Oryza sativa CRSH2 (GTP diphosphokinase CRSH2, chloroplastic) [Q6ATB2]

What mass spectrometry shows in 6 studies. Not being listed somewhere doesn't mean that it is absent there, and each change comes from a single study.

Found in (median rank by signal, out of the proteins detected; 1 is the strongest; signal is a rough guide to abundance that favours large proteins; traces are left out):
leaf | no. 490 of 2900 (5 studies, 390 to 1900)
seedling | no. 2100 of 4200 (1 study)

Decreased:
leaves of two-week-old hydroponically grown rice plants; 150 mM NaCl (12 h) vs untreated: 1.8× (n=3)